IRE1β-FLAG interaction partners in human LS174T colon cells: anti-FLAG pull-down versus cells without the transgene

IRE1β (gene ERN2) is the goblet-cell paralogue of the ER stress sensor IRE1α. Its ER-luminal sensor domain differs most from IRE1α, and when expressed in cells that normally lack it, its endonuclease activity can be toxic. FLAG-tagged IRE1β was induced with doxycycline for 24 hours in LS174T colon cancer cells, which retain goblet-cell characteristics. It was captured with anti-FLAG antibody on streptavidin beads and compared with doxycycline-treated cells carrying only the regulator construct.

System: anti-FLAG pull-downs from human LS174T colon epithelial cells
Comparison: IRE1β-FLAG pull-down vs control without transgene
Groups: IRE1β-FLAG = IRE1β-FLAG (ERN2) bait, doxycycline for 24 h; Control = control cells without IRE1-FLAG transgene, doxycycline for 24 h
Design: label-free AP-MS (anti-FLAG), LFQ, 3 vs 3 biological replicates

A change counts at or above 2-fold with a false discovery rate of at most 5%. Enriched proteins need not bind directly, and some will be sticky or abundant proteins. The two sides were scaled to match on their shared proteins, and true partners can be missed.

Of 361 proteins compared, 79 were enriched.

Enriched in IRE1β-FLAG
gene	protein_id	protein_name	fold_change	consistent_replicates	q
AGR2	O95994	Anterior gradient protein 2 homolog	70x	3/3	1e-06
TUBA1C/TUBA1B/TUBA1A/…	Q9BQE3	Tubulin alpha-1C chain	18x	3/3	6e-06
TUBB	P07437	Tubulin beta chain	15x	3/3	6e-06
KEAP1	Q14145	Kelch-like ECH-associated protein 1	14x	3/3	8e-05
TUBB4B/TUBB4A	P68371	Tubulin beta-4B chain	10x	3/3	4e-05
RPL22L1	Q6P5R6	Ribosomal protein eL22-like	10x	3/3	0.0001
GCN1	Q92616	Stalled ribosome sensor GCN1	8x	3/3	0.0001
RPL27A	P46776	Large ribosomal subunit protein uL15	6.8x	3/3	0.0004
ATP5F1A	P25705	ATP synthase F(1) complex subunit alpha, mitochondrial	6.7x	3/3	0.0001
ATP5F1B	P06576	ATP synthase F(1) complex subunit beta, mitochondrial	6.2x	3/3	0.001
ATP2A2	P16615	Sarcoplasmic/endoplasmic reticulum calcium ATPase 2	5.2x	3/3	0.002
HSPA5	P11021	Endoplasmic reticulum chaperone BiP	5.1x	3/3	8e-05
DNAJA3	Q96EY1	DnaJ homolog subfamily A member 3, mitochondrial	5x	3/3	0.0007
HNRNPH1/HNRNPH2	P31943	Heterogeneous nuclear ribonucleoprotein H	4.8x	3/3	0.0006
RPS27	P42677	Small ribosomal subunit protein eS27	4.7x	3/3	0.0001
S100P	P25815	Protein S100-P	4.7x	3/3	0.007
CCT2	P78371	T-complex protein 1 subunit beta	4.7x	3/3	0.02
HSPA8	P11142	Heat shock cognate 71 kDa protein	4.6x	3/3	0.0001
EMD	P50402	Emerin	4.6x	3/3	0.0001
RPL8	P62917	Large ribosomal subunit protein uL2	4.1x	3/3	0.001
HSPA1B/HSPA1A	P0DMV9	Heat shock 70 kDa protein 1B	4x	3/3	0.0001
CCT4	P50991	T-complex protein 1 subunit delta	3.9x	3/3	0.008
SND1	Q7KZF4	Staphylococcal nuclease domain-containing protein 1	3.8x	3/3	0.02
RPL10A	P62906	Large ribosomal subunit protein uL1	3.8x	3/3	0.004
LGALS4	P56470	Galectin-4	3.7x	3/3	0.004
RPS15A	P62244	Small ribosomal subunit protein uS8	3.6x	3/3	0.01
KPNB1	Q14974	Importin subunit beta-1	3.5x	3/3	0.02
LGALS3	P17931	Galectin-3	3.5x	3/3	0.04
LRRC59	Q96AG4	Leucine-rich repeat-containing protein 59	3.4x	3/3	0.003
SEC16A	O15027	Protein transport protein Sec16A	3.3x	3/3	0.008
NOP58	Q9Y2X3	Nucleolar protein 58	3.2x	3/3	0.001
SLC12A2	P55011	Solute carrier family 12 member 2	3.2x	3/3	0.0003
EEF1A1P5/EEF1A1/EEF1A2	Q5VTE0	Putative elongation factor 1-alpha-like 3	3.1x	3/3	0.003
RPL12	P30050	Large ribosomal subunit protein uL11	3.1x	3/3	0.0004
RPL7	P18124	Large ribosomal subunit protein uL30	3.1x	3/3	0.001
RPS4X	P62701	Small ribosomal subunit protein eS4, X isoform	3x	3/3	0.0006
CCT3	P49368	T-complex protein 1 subunit gamma	2.8x	3/3	0.05
RPL7A	P62424	Large ribosomal subunit protein eL8	2.7x	3/3	0.002
HSP90AB1	P08238	Heat shock protein HSP 90-beta	2.6x	3/3	0.001
RPL38	P63173	Large ribosomal subunit protein eL38	2.6x	3/3	0.03
PYCR1	P32322	Pyrroline-5-carboxylate reductase 1, mitochondrial	2.5x	3/3	0.003
HACD3	Q9P035	Very-long-chain (3R)-3-hydroxyacyl-CoA dehydratase 3	2.5x	3/3	0.03
CCT7	Q99832	T-complex protein 1 subunit eta	2.5x	3/3	0.03
HSPA9	P38646	Stress-70 protein, mitochondrial	2.5x	3/3	0.005
TCP1	P17987	T-complex protein 1 subunit alpha	2.4x	3/3	0.05
RPL18	Q07020	Large ribosomal subunit protein eL18	2.4x	3/3	0.003
RPN2	P04844	Dolichyl-diphosphooligosaccharide--protein glycosyltransferase subunit 2	2.3x	3/3	0.003
EIF4A1/EIF4A2	P60842	Eukaryotic initiation factor 4A-I	2.3x	3/3	0.005
RPL35A	P18077	Large ribosomal subunit protein eL33	2.2x	3/3	0.008
ACACA	Q13085	Acetyl-CoA carboxylase 1	2.2x	3/3	0.009
RBM39	Q14498	RNA-binding protein 39	2.2x	3/3	0.006
CCT8	P50990	T-complex protein 1 subunit theta	2.2x	3/3	0.03
RPS26/RPS26P11	P62854	Small ribosomal subunit protein eS26	2.1x	3/3	0.004
PC	P11498	Pyruvate carboxylase, mitochondrial	2.1x	3/3	0.005
NOP56	O00567	Nucleolar protein 56	2.1x	3/3	0.007
RPL18A	Q02543	Large ribosomal subunit protein eL20	2.1x	3/3	0.004

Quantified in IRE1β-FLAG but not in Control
symbol	accession	protein_name	replicates_detected
ERN2	Q76MJ5	Serine/threonine-protein kinase/endoribonuclease IRE2	3/3
TUBA4A	P68366	Tubulin alpha-4A chain	3/3
MTOR	P42345	Serine/threonine-protein kinase mTOR	3/3
UBR5	O95071	E3 ubiquitin-protein ligase UBR5	3/3
SEC61A1/SEC61A2	P61619	Protein transport protein Sec61 subunit alpha isoform 1	3/3
FBL	P22087	rRNA 2'-O-methyltransferase fibrillarin	3/3
RPL10	P27635	Large ribosomal subunit protein uL16	3/3
RPL36	Q9Y3U8	Large ribosomal subunit protein eL36	3/3
RPL30	P62888	Large ribosomal subunit protein eL30	3/3
PPIB	P23284	Peptidyl-prolyl cis-trans isomerase B	3/3
RPS5	P46782	Small ribosomal subunit protein uS7	3/3
RPL22	P35268	Large ribosomal subunit protein eL22	3/3
CDC37	Q16543	Hsp90 co-chaperone Cdc37	3/3
STIP1	P31948	Stress-induced-phosphoprotein 1	3/3
PIGR	P01833	Polymeric immunoglobulin receptor	3/3
YTHDF2	Q9Y5A9	YTH domain-containing family protein 2	3/3
RPS24	P62847	Small ribosomal subunit protein eS24	3/3
SLC39A7	Q92504	Zinc transporter SLC39A7	3/3
CS	O75390	Citrate synthase, mitochondrial	3/3
CDKAL1	Q5VV42	Threonylcarbamoyladenosine tRNA methylthiotransferase	3/3
EIF6	P56537	Eukaryotic translation initiation factor 6	3/3
DNAJB1	P25685	DnaJ homolog subfamily B member 1	3/3
DDX6	P26196	Probable ATP-dependent RNA helicase DDX6	3/3

AGR2, a goblet-cell protein disulfide isomerase that helps fold the mucin MUC2, is strongly enriched with IRE1β. Many ribosomal proteins co-purify, in line with IRE1β's reported ability to cleave ribosomal RNA. BiP, SEC61A1 and CDC37 are also recovered. The bait was overexpressed, and tubulins, heat-shock proteins and mitochondrial ATP synthase subunits are common background in such pull-downs.